# Small ribosomal subunit protein eS24A (RPS24A) in Saccharomyces cerevisiae

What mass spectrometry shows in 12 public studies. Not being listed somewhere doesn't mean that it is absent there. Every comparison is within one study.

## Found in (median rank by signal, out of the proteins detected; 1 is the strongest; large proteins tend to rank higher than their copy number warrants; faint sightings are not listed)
  yeast bread (Triticum aestivum with Saccharomyces cerevisiae) | rank 260 of 1400 (1 study)

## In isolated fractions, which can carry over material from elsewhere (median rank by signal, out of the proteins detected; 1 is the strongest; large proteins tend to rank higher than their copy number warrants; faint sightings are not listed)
  cultured cells, crude membranes | rank 20 of 3500 (1 study)
  cultured cells, carbonate-washed membranes | rank 19 of 2900 (1 study)
  cultured cells, ribosomes | rank 39 of 1900 (1 study)
  cultured cells, chromatin | rank 230 of 4600 (1 study)
  cultured cells, nucleus | rank 220 of 3400 (1 study)
  cultured cells, mitochondria | rank 360 of 3500 (2 studies, 260 to 460)
  cultured cells, vacuoles | rank 330 of 2000 (1 study)
  cultured cells, ER membranes, Rtn1 immunoisolation | rank 580 of 2300 (1 study)
  cultured cells, ER membranes, Elo3 immunoisolation | rank 610 of 2100 (1 study)
  cultured cells, vacuolar membrane | rank 680 of 2600 (1 study)

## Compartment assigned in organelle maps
  ribosome | yeast cells

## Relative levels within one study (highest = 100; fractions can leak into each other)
  fractions of cultured cells: carbonate-washed membranes 100, crude membranes 92, whole 51, ER membranes, Rtn1 immunoisolation 22

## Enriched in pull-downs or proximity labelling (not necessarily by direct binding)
  Prp43-TAP pull-down vs untagged control pull-down — TAP pull-downs from Saccharomyces cerevisiae BY4741 cells grown in YPD — 14x (n=4)